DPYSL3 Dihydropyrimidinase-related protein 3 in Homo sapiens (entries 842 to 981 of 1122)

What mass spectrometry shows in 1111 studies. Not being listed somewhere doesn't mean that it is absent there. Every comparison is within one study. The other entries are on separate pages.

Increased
• UVA irradiation (7 days) vs unirradiated, in primary normal human epidermal keratinocytes (NHEK) expanded in culture: quantified only in UVA 7 d (n=3)
• doxycycline-induced EWSR1-FLI1 knockdown vs untreated, in human EW-1 Ewing sarcoma cells with doxycycline-inducible EWSR1-FLI1 shRNA: 1.6-fold (n=3)
• invasive carcinoma vs FOXJ1-negative epithelium, in laser-microdissected epithelial cells from human fallopian tube lesions and high-grade serous carcinoma: 2.5-fold (n=6)
• gefitinib-resistant HCC827/GR vs parental HCC827, in human HCC827 lung adenocarcinoma cells: 6.8-fold (n=3)
• TGFB1 (10 ng/mL, 48 h) vs untreated, in human HCCLM3 hepatocellular carcinoma cells: 3.4-fold (n=3)
• Barth syndrome vs non-failing donors, in left ventricular heart tissue of humans: 1.7-fold (n=13)
• MRPS31 knockout vs wild type, in human HEK293 cells: 2.2-fold (n=4)
• ATP5MG-tFT vs ILE-Deg-tFT expression, in human HEK293 Flp-In T-REx cells: 2-fold (n=4)
• ATP5F1B knockout vs wild type, in human HEK293 cells: 1.7-fold (n=3)
• HNF4A DNA-binding domain deletion vs wild type, at day 9, in hepatic progenitor cells (day 9 of differentiation) derived from human embryonic stem cells: 2.6-fold (n=4)
• HNF4A SUMO consensus motif mutant (K365R, D367A) vs wild type, at day 9, in hepatic progenitor cells (day 9 of differentiation) derived from human embryonic stem cells: 1.6-fold (n=4)
• PRDX6 siRNA vs non-targeting siRNA, in senescent cells, in ionizing radiation-induced senescent human hTERT RPE-1 cells: 1.7-fold (n=8)
• dengue virus 2 infection vs mock, in empty-vector control cells, in human Huh7.5 hepatoma cells transduced with lentivirus: 8.8-fold (n=5)
• serum starvation (0.01% FBS, 1 day) vs complete medium, in proliferative early-passage human IMR90 lung fibroblasts: 1.6-fold (n=3)
• induced hepatocytes vs iPSCs, both control, in induced hepatocytes differentiated from human iPSCs in culture vs human induced pluripotent stem cells: 1.7-fold (n=5)
• Ngn2-induced neurons (18 days) vs hiPSCs, in human hiPSC-derived Ngn2-induced neurons vs human hiPSCs: 5.1-fold (n=2)
• 9 days of differentiation vs undifferentiated iPSCs, in human iPSC-derived NGN2-induced glial-free excitatory neurons (igNeurons) differentiated from iPSCs: 3.6-fold (n=3)
• day 15 vs day 9 of differentiation, in human iPSC-derived NGN2-induced glial-free excitatory neurons (igNeurons) differentiated from iPSCs: 1.6-fold (n=3)
• day 40 neurons vs undifferentiated iPSCs, in human iPSC-derived NGN2-induced glial-free excitatory neurons (igNeurons) differentiated from iPSCs: 6.3-fold (n=3)
• day 7 of neuronal induction vs undifferentiated iPSCs, in human iPSC-derived cells carrying doxycycline-inducible NGN2, cultured feeder-free: 3.3-fold (n=3)
• day 14 of neuronal induction vs undifferentiated iPSCs, in human iPSC-derived cells carrying doxycycline-inducible NGN2, cultured feeder-free: 4.4-fold (n=3)
• iPSC 201B7 vs parental dermal fibroblasts, in human induced pluripotent stem cells 201B7 vs human dermal fibroblasts HDF1388 in culture: 1.9-fold (n=3)
• pro-fibrotic conditions (no bFGF, higher seeding density) vs control (bFGF), in decellularized extracellular matrix deposited by iPSC-derived cardiac fibroblasts: 2-fold (n=3)
• day 60 vs day 5 of maturation, wild type, in human iPSC-derived cardiomyocytes: 3.3-fold (n=3)
• day 60 vs day 5 of maturation, cTnC D65A mutant, in human iPSC-derived cardiomyocytes: 5.6-fold (n=3)
• day 7 of neuronal differentiation vs undifferentiated iPSCs, in human KOLF2.1J iPSCs differentiated into neurons in culture: 1.8-fold (n=5)
• day 10 of neuronal differentiation vs undifferentiated iPSCs, in human KOLF2.1J iPSCs differentiated into neurons in culture: 4.2-fold (n=5)
• day 14 of neuronal differentiation vs undifferentiated iPSCs, in human KOLF2.1J iPSCs differentiated into neurons in culture: 6.2-fold (n=5)
• day 21 of neuronal differentiation vs undifferentiated iPSCs, in human KOLF2.1J iPSCs differentiated into neurons in culture: 7.2-fold (n=5)
• day 28 of neuronal differentiation vs undifferentiated iPSCs, in human KOLF2.1J iPSCs differentiated into neurons in culture: 6.1-fold (n=5)
• day 5 vs day 3 of doxycycline-induced NGN3 differentiation, in human NGN3-inducible iPSC-derived neurons (NGN3m line) differentiated in culture: 1.6-fold (n=3)
• erdafitinib-resistant vs parental, in human JMSU1 bladder cancer cells: 2.3-fold (n=3)
• chronic BRAF-inhibitor resistant vs parental, both DMSO-treated, in human K029A melanoma cells: 1.7-fold (n=3)
• polyomavirus BK nephropathy vs stable graft function control, in formalin-fixed paraffin-embedded kidney transplant biopsies from patients: quantified only in BK nephropathy (n=5, technical repeats)
• day 34 vs day 22 of differentiation, in kidney organoids differentiated from human induced pluripotent stem cells: 1.6-fold (n=3)
• TGF-β1 (96 h) vs untreated, in culture medium of human kidney PDGFRβ+ mesenchymal cells: 1.5-fold (n=3)
• severe alcohol-related hepatitis vs healthy liver, in RIPA-soluble protein fraction of human liver tissue: 9.4-fold (n=11)
• alcohol-related cirrhosis vs healthy liver, in RIPA-soluble protein fraction of human liver tissue: 6.8-fold (n=11)
• severe alcohol-related hepatitis vs healthy liver, in RIPA-insoluble protein fraction of human liver tissue: 2.7-fold (n=11)
• day 15 of differentiation vs day 0, wild type, in human LUHMES cells differentiated towards neurons in culture: 41-fold (n=3)
• fibrotic honeycomb airways vs non-fibrotic control airways, in airway cells laser-microdissected from human lung tissue sections: 2-fold (n=6)
• large cell neuroendocrine carcinoma vs adenocarcinoma, in early-stage non-small cell lung cancer tumours: 1.4-fold (n=10)
• TGF-β1 (10 days) vs untreated, in human MCF10A cells: 1.4-fold (n=2)
• doxycycline-induced EWSR1-FLI1 knockdown vs untreated, in human MHH-ES-1 Ewing sarcoma cells with doxycycline-inducible EWSR1-FLI1 shRNA: 1.6-fold (n=3)
• differentiation time point 10 vs time point 1, in human iPSC-derived patterned motor neurons: 3.5-fold (n=2)
• CAF-induced MDSC vs immature dendritic cells, in monocyte-derived myeloid cells from healthy human blood donors: 2.7-fold (n=3)
• 3D neurosphere culture vs 2D monolayer culture, in iPSC-derived neural stem cells from human donors: 2.1-fold (n=5)
• EZH2 inhibitor vs DMSO, in human OCI-Ly18 diffuse large B cell lymphoma cells: 1.9-fold (n=4)
• DOT1L inhibitor plus EZH2 inhibitor vs DMSO, in human OCI-Ly18 diffuse large B cell lymphoma cells: 1.8-fold (n=4)
• acinar cell carcinoma vs normal, in formalin-fixed paraffin-embedded pancreas tissue from people: 2.5-fold (n=9)
• pancreatoblastoma vs normal, in formalin-fixed paraffin-embedded pancreas tissue from people: 2.3-fold (n=9)
• pancreatic ductal adenocarcinoma vs normal, in formalin-fixed paraffin-embedded pancreas tissue from people: 6.6-fold (n=9)
• PC3 prostate cancer cells vs benign RWPE-1 cells, both in MEM, in human PC3 prostate cancer cells vs human RWPE-1 benign prostate epithelial cells: 2.6-fold (n=3)
• doxycycline-induced EWSR1-FLI1 knockdown vs untreated, in human POE Ewing sarcoma cells with doxycycline-inducible EWSR1-FLI1 shRNA: 2-fold (n=3)
• signet ring carcinoma cells vs non-cancerous epithelial cells, in laser-microdissected cells from formalin-fixed prostate tissue of a patient with signet ring cell carcinoma: 2.9-fold (n=3)
• doxycycline-induced EWSR1-FLI1 knockdown vs untreated, in human RD-ES Ewing sarcoma cells with doxycycline-inducible EWSR1-FLI1 shRNA: 2-fold (n=3)
• day 3 vs day 0 of neuronal induction, 2D culture, in human ReNcell neural stem cells differentiated into neurons: 1.4-fold (n=2)
• day 8 vs day 0 of neuronal induction, 2D culture, in human ReNcell neural stem cells differentiated into neurons: 2.1-fold (n=2)
• day 18 vs day 0 of neuronal induction, 2D culture, in human ReNcell neural stem cells differentiated into neurons: 2-fold (n=2)
• miR-143 mimic vs scrambled control miRNA, in primary human retinal endothelial cells: 1.7-fold (n=4)
• 10 µM TBBPA vs DMSO (8 days), in in vitro differentiated human SGBS adipocytes: 2.2-fold (n=4)
• 10 µM TCBPA vs DMSO (8 days), in in vitro differentiated human SGBS adipocytes: 1.6-fold (n=4)
• retinoic acid (7 days) vs vehicle, in human SH-SY5Y neuroblastoma cells: 3.1-fold (n=3)
• differentiated vs undifferentiated, wild type, in human SH-SY5Y neuroblastoma cells: 1.9-fold (n=3)
• retinoic acid in 10% FBS for 6 days vs undifferentiated, in human SH-SY5Y neuroblastoma cells: 2.1-fold (n=3)
• retinoic acid then retinoic acid plus TPA in 10% FBS for 6 days vs undifferentiated, in human SH-SY5Y neuroblastoma cells: 2.1-fold (n=3)
• retinoic acid in 3% FBS for 6 days vs undifferentiated, in human SH-SY5Y neuroblastoma cells: 2.8-fold (n=3)
• retinoic acid then retinoic acid plus TPA in 3% FBS for 6 days vs undifferentiated, in human SH-SY5Y neuroblastoma cells: 3.7-fold (n=3)
• leiomyosarcoma vs undifferentiated pleomorphic sarcoma, in formalin-fixed paraffin-embedded soft tissue sarcoma tumours from patients: 2-fold (n=10)
• MZ1-resistant vs parental, in human SUM159 breast cancer cells: 12-fold (n=4)
• SW620 (lymph node metastasis-derived) vs SW480 (primary tumour-derived), in single-cell-derived spheroids of human SW620 colorectal cancer cells vs single-cell-derived spheroids of human SW480 colorectal cancer cells: 2.3-fold (n=11)
• day 90 vs day 60, in intact dorsal forebrain-enriched telencephalic organoids grown from human H9 embryonic stem cells: 1.5-fold (n=3)
• semantic dementia vs non-demented controls, in laser-microdissected grey matter of temporal cortex from human post-mortem brain: 2.2-fold (n=22)
• early-onset Alzheimer's disease vs age-matched cognitively unimpaired younger controls, in post-mortem middle temporal lobe grey matter from human donors: 1.9-fold (n=11)
• PMA-differentiated M0 macrophages vs undifferentiated THP-1 monocytes, in PMA-differentiated human THP-1 macrophages vs human THP-1 cells: 4.5-fold (n=3)
• TBXT-inhibiting DARPin D4 vs control DARPin E3_5, both with non-targeting sgRNA, in human UM-Chor1 chordoma cells expressing Cas9: 1.9-fold (n=3)
• TBXT-inhibiting DARPin D4 vs control DARPin E3_5, both with IGFBP3 knockout, in human UM-Chor1 chordoma cells expressing Cas9: 2-fold (n=3)
• MS chronic inactive lesion vs control white matter, in laser-microdissected formalin-fixed post-mortem human brain tissue: 2.6-fold (n=3)

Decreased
• thalidomide-degrader-resistant vs parental, in human A1847 ovarian cancer cells: 1.6-fold (n=4)
• MDM2 knockout vs non-targeting control, both infected with SARS-CoV-2, in human A549 lung adenocarcinoma cells expressing ACE2 and H2B-mRFP, infected with SARS-CoV-2: 2-fold (n=4)
• dexamethasone (1 µM, 48 h) vs untreated, in human A549 lung adenocarcinoma cells: 1.9-fold (n=4)
• adrenocortical tumour vs normal adrenal tissue, in adrenal gland tissue from children: 2.3-fold (n=32)
• severe calcific aortic stenosis vs non-stenotic controls, in aortic valve tissue from human patients: 1.7-fold (n=9)
• HIV-1 and SARS-CoV-2 co-infection vs mock, in primary human brain astrocytes cultured from healthy cortical tissue: 1.4-fold (n=3)
• adipogenic differentiation (14 days) vs undifferentiated, in human bone marrow-derived mesenchymal stromal cells expanded in culture: 7.4-fold (n=5)
• BT-549 triple-negative breast cancer cells vs non-tumorigenic MCF-10A cells, in human BT-549 breast cancer cells vs human MCF-10A breast epithelial cells: 18-fold (n=9)
• complicated lesion vs atheromatous plaque, in human carotid artery tissue: quantified only in Atheroma (n=5)
• schizophrenia patient-derived vs healthy control-derived, in cerebral organoids (35-40 days in vitro) differentiated from human induced pluripotent stem cells: 1.5-fold (n=8)
• colorectal cancer tumor vs adjacent normal tissue, in colon tissue from colorectal cancer patients: 1.8-fold (n=45)
• rosiglitazone vs solvent control, in adipocytes differentiated in culture from stromal vascular fraction cells of human subcutaneous adipose tissue: 4.4-fold (n=7)
• embryoid body differentiation vs undifferentiated stem cells, in embryoid bodies differentiated from human HS980 embryonic stem cells vs human HS980 embryonic stem cells: 1.4-fold (n=3)
• BRG1 knockout after 8 months vs early time point, in human HCT116 colorectal cancer cells: 2.4-fold (n=2)
• L444P GCase overexpression vs empty vector, in human Flp-In T-REx HEK293 cells inducibly expressing V5-FLAG-tagged GCase or empty vector: 2.3-fold (n=2)
• IQGAP1 knockout vs parental, in human HFE145 gastric epithelial cells: 2.4-fold (n=4)
• HCMV infection (48 h) vs mock, in wild-type cells, in human HFF-1 foreskin fibroblasts: 1.5-fold (n=4)
• HCMV infection (72 h) vs mock, in wild-type cells, in human HFF-1 foreskin fibroblasts: 2.1-fold (n=4)
• HCMV infection (72 h) vs mock, in ZAP knockout cells, in human HFF-1 foreskin fibroblasts: 1.8-fold (n=4)
• MG132 (from 2 h after infection) vs no MG132, in vaccinia virus infection at 12 h, in human HFFF-TERT fibroblasts: 1.3-fold (n=3)
• PHLDA1 silencing vs control shRNA, in human IMR-32 neuroblastoma cells stably transduced with shRNA lentivirus: 1.8-fold (n=5)
• Inflachromene (5 days) vs untreated, in proliferative early-passage human IMR90 lung fibroblasts: 1.6-fold (n=3)
• day 1 vs day 0 of neuronal differentiation, in H9 human embryonic stem cells differentiating into induced neurons by NGN2 induction: 1.4-fold (n=2)
• day 2 vs day 0 of neuronal differentiation, in H9 human embryonic stem cells differentiating into induced neurons by NGN2 induction: 2.4-fold (n=2)
• day 4 vs day 0 of neuronal differentiation, in H9 human embryonic stem cells differentiating into induced neurons by NGN2 induction: 3.8-fold (n=2)
• day 6 vs day 0 of neuronal differentiation, in H9 human embryonic stem cells differentiating into induced neurons by NGN2 induction: 3.5-fold (n=2)
• day 8 vs day 0 of neuronal differentiation, in H9 human embryonic stem cells differentiating into induced neurons by NGN2 induction: 1.5-fold (n=2)
• aneurysm tissue without thrombus vs control aorta, in infrarenal abdominal aorta tissue from human adults: 2.4-fold (n=5)
• day 17 of differentiation vs day 0, in human induced pluripotent stem cells differentiated into keratinocytes in culture: 2.1-fold (n=5)
• passage 0 vs day 17 of differentiation, in human induced pluripotent stem cells differentiated into keratinocytes in culture: 4.5-fold (n=5)
• day 3 of neuronal differentiation vs undifferentiated iPSCs, in human KOLF2.1J iPSCs differentiated into neurons in culture: 2.8-fold (n=5)
• day 3 vs day 0 of doxycycline-induced NGN3 differentiation, in human NGN3-inducible iPSC-derived neurons (NGN3m line) differentiated in culture: 4.1-fold (n=3)
• day 5 vs day 0 of doxycycline-induced NGN3 differentiation, in human NGN3-inducible iPSC-derived neurons (NGN3m line) differentiated in culture: 2.5-fold (n=3)
• day 4 of differentiation vs day 0 iPSCs, in human Ff-I01 iPSCs differentiated into hepatocyte-like cells in 2D culture: 2.4-fold (n=2)
• day 7 of differentiation vs day 0 iPSCs, in human Ff-I01 iPSCs differentiated into hepatocyte-like cells in 2D culture: 7.2-fold (n=3)
• day 9 of differentiation vs day 0 iPSCs, in human Ff-I01 iPSCs differentiated into hepatocyte-like cells in 2D culture: 4.4-fold (n=3)
• day 11 of differentiation vs day 0 iPSCs, in human Ff-I01 iPSCs differentiated into hepatocyte-like cells in 2D culture: 4.3-fold (n=3); this study has 3 more such comparisons
• hepatocellular carcinoma vs intrahepatic cholangiocarcinoma on normal liver, in fresh-frozen tumour tissue from patients with liver or bile duct cancers: 2.9-fold (n=6)
• lymphocyte-rich hepatocellular carcinoma vs adjacent normal tissue, in formalin-fixed paraffin-embedded liver tissue from patients with hepatocellular carcinoma: 1.6-fold (n=13)
• 10 nM R1881 vs ethanol vehicle, in human LNCaP cells grown in charcoal-stripped serum medium: 1.8-fold (n=3)
• MDA-MB-231 triple-negative breast cancer cells vs non-tumorigenic MCF-10A cells, in human MDA-MB-231 breast cancer cells vs human MCF-10A breast epithelial cells: 19-fold (n=9)
• IGF1 supplementation vs none, day 3 of differentiation, in primary human myotubes differentiated in culture from skeletal muscle myoblasts in serum-free medium: 1.7-fold (n=4)
• IGF1 supplementation vs none, day 5 of differentiation, in primary human myotubes differentiated in culture from skeletal muscle myoblasts in serum-free medium: 1.8-fold (n=4)
• IGF1 supplementation vs none, day 7 of differentiation, in primary human myotubes differentiated in culture from skeletal muscle myoblasts in serum-free medium: 1.5-fold (n=4)
• ONECUT2 induction with doxycycline vs uninduced, in human NCI-H510 small cell lung cancer cells with doxycycline-inducible ONECUT2: 2-fold (n=4)
• neural progenitor cells vs pluripotent stem cells, in neural progenitor cells differentiated from human induced pluripotent stem cells vs human induced pluripotent stem cells: 2.8-fold (n=6)
• HPV8 E7 expression vs empty vector, in human N/TERT keratinocytes grown on fibronectin-coated dishes for 96 h: 1.6-fold (n=6)
• 5 uM brequinar (24 h) vs DMSO, in human PaTu-8902 pancreatic cancer cells: 1.4-fold (n=3)
• 500 nM brequinar (7 days) vs DMSO, in human PaTu-8902 pancreatic cancer cells: 1.9-fold (n=3)
• 5 uM brequinar (7 days) vs DMSO, in human PaTu-8902 pancreatic cancer cells: 2-fold (n=3)
• long-term zinc treatment vs untreated, in human PC-3 prostate cancer cells: 2-fold (n=3)
• prostate cancer (all five grades pooled) vs benign prostatic hyperplasia, in prostate tissue from men after radical prostatectomy: 1.7-fold (n=5)
• palbociclib alone (enlarged) vs palbociclib plus Torin1 for 6 days, in human RPE1 cells arrested in G1 with palbociclib: 1.4-fold (n=3)
• enlarged cells vs contact-inhibited cells, both in palbociclib for 6 days, in human RPE1 cells arrested in G1 with palbociclib: 1.9-fold (n=3)
• differentiation for 10 days vs undifferentiated, wild type, in human SH-SY5Y neuroblastoma cells: 2-fold (n=3)
• psoriatic lesional skin vs healthy skin, in skin biopsies of human volunteers and psoriasis patients: 2.8-fold (n=5)
• lesional vs normally looking skin of psoriasis patients, in skin biopsies of human volunteers and psoriasis patients: 2-fold (n=5)
• 2 days after wounding vs 1 day after wounding, in full-thickness skin biopsies from leg wounds of healthy older adults: 1.5-fold (n=14)
• 7 days after wounding vs 1 day after wounding, in full-thickness skin biopsies from leg wounds of healthy older adults: 1.6-fold (n=14)
• synovial sarcoma vs undifferentiated pleomorphic sarcoma, in formalin-fixed paraffin-embedded soft tissue sarcoma tumours from patients: 2.2-fold (n=8)
• periprosthetic joint infection vs non-infectious arthroplasty failure, in sonicate fluid from arthroplasty components removed at revision surgery from people: 2.8-fold (n=24)
• 8 days vs 0 min of differentiation, in human pluripotent stem cells differentiating into cerebral organoids: 1.6-fold (n=4)